antdh Antdh in Drosophila melanogaster

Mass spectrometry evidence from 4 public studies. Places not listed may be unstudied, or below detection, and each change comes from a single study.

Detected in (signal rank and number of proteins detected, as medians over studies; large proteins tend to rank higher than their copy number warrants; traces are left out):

- head [no. 2300 of 5300 (3 studies, 540 to 2300)]
- prepupa [no. 3500 of 6900 (1 study)]

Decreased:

- Lsp2 knockdown vs control [Drosophila melanogaster prepupae]: 1.9-fold (n=6)